== Polar metabolites detected in human non-tumor liver adjacent to intrahepatic cholangiocarcinoma ==

Liver tissue next to intrahepatic cholangiocarcinoma, a cancer of the bile duct epithelium within the liver, was collected at surgical resection. Charged small molecules were measured by capillary electrophoresis time-of-flight mass spectrometry in positive ion mode. The list shows which compounds were detected and is not ordered by abundance.

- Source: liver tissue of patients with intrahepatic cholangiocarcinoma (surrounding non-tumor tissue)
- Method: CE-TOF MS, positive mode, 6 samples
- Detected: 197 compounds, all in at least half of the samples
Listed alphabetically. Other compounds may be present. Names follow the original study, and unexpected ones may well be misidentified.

1-Aminopropan-2-ol; 1-Methyl-4-imidazoleacetic acid; 1-Methyladenosine; 1-Methylhistamine; 1-Methylhistidine; 1-Methylnicotinamide; 2-Aminoadipic acid; 2-Aminobutyric acid; 2-Methylserine; 3-Aminoisobutyric acid; 5-Aminovaleric acid; 5-Hydroxylysine; Adenine; Adenosine; ADMA; Ala-Ala; Ala-Arg or Arg-Ala; Ala-Asp or Asp-Ala; Ala-Gly or Gly-Ala; Ala-His or His-Ala.
Ala-Met; Ala-Ser or Thr-Gly; Ala-Thr or Thr-Ala; Alanine; Alanyl-lysine; Arg-Asn or Asn-Arg; Arg-Glu or Glu-Arg; Arg-Gly or Gly-Arg; Arg-Ser or Ser-Arg; Arg-Thr; Arg-Tyr or Tyr-Arg; Arg-Val; Arginine; Argininosuccinic acid; Arginyl-glutamine; Asn-Lys or Lys-Asn; Asn-Ser or Ser-Asn; Asn-Val or Val-Asn; Asp-Lys; Asparagine.
Aspartic acid; beta-Alanine; Betaine; Betaine aldehyde; Butyrylcarnitine or Isobutyrylcarnitine; CAR 3:0;DC; CAR 5:0; Carnitine; Choline; cis-4-Hydroxyproline; Citrulline; Creatine; Creatinine; Cystathionine; Cysteine; Cysteine-glutathione disulfide; Cystine; Cytidine; Ergothioneine; Ethanolamine.
Fructoselysine; GABA; Gln-Thr or Thr-Gln; Glu-Glu; Glu-Lys or Lys-Glu; Glu-Ser; Glu-Tyr or Tyr-Glu; Gluconolactone; Glucosamine; Glutamic acid; Glutamine; Glutathione; Glutathione disulfide; Gly-Asn; Gly-Gly; Gly-His or His-Gly; Gly-Ile or Gly-Leu; Gly-Lys or Lys-Gly; Gly-Met or Met-Gly; Gly-Thr or Ser-Ala.
Glycerophosphocholine; Glycine; Glycyl-Valine; Guanidinosuccinic acid; Guanidoacetic acid; Guanine; Guanosine; His-Thr or Thr-His; Histamine; Histidine; Homospermidine or Aminopropylcadaverine; Hydroxyproline; Hypotaurine; Hypoxanthine; Ile-Ala or Leu-Ala; Ile-Asp or Leu-Asp; Ile-Gln or Leu-Gln; Ile-Ser or Ser-Ile or Ser-Leu or Thr-Val or Val-Thr; Ile-Thr or Thr-Ile or Thr-Leu; Ile-Val.
Inosine; Isoleucine; Kynurenine; Leu-His; Leu-Ile or Leu-Leu; Leu-Phe; Leucine; Lys-Ala; Lys-Gln; Lys-Phe or Phe-Lys; Lys-Ser or Ser-Lys; Lys-Tyr or Tyr-Lys; Lys-Val; Lysine; Met-Gln; Met-Thr; Methionine; N,N-Dimethylglycine; N-Acetylcitrulline; N-Acetylcysteine.
N-Acetylfucosamine or N-Acetylquinovosamine; N-Acetylgalactosamine; N-Ethylglycine; N1-Methyl-4-pyridone-5-carboxamide; N6-Acetyllysine; N6-Methyllysine; N8-Acetylspermidine; Neuraminic acid or Miserotoxin; Nicotinamide; NMN; Norepinephrine; Norleucine or 6-Aminohexanoic acid or beta-Leucine or Betaine or N,N-Diethylglycine; O-Acetylcarnitine; Ophthalmic acid; Ornithine; Pantetheine 4'-phosphate; Phe-Arg; Phe-Asn; Phe-Gln; Phe-Thr.
Phe-Val; Phenethylamine; Phenylalanine; Phosphorylcholine; Pipecolic acid; Pro-Ala; Pro-Arg; Pro-Ser; Pro-Val; Proline; Putrescine; Pyridoxamine 5'-phosphate; S-Adenosylhomocysteine; S-Adenosylmethionine; S-Allylcysteine; S-Methylglutathione; Saccharopine; Sarcosine; SDMA; Ser-Gly or Gly-Ser.
Ser-His; Ser-Ser; Ser-Thr; Serine; Spermidine; Spermine; Stachydrine; Taurine; Thiamine; Thiazolidine-4-carboxylic acid; Thiomorpholine 3-carboxylic acid; Thr-Asp or Asp-Thr or Ser-Glu; Thr-Glu; Thr-Lys; Thr-Thr; Thr-Tyr or Tyr-Thr; Threonine; Thymine; Trigonelline; Trimethylamine N-oxide.
Tryptophan; Tyr-Arg; Tyr-Gln; Tyr-Gly; Tyr-His; Tyrosine; Uracil; Urea; Uridine; Urocanic acid; Val-Arg; Val-Asp; Val-Glu; Val-Gly or N-Acetylornithine; Val-His; Val-Lys; Valine.

Detected compounds include urea-cycle intermediates (citrulline, ornithine, argininosuccinic acid, urea), the methionine-cycle compounds S-adenosylmethionine and S-adenosylhomocysteine, and taurine and hypotaurine, which fits liver tissue. Several dipeptide assignments are ambiguous as to sequence.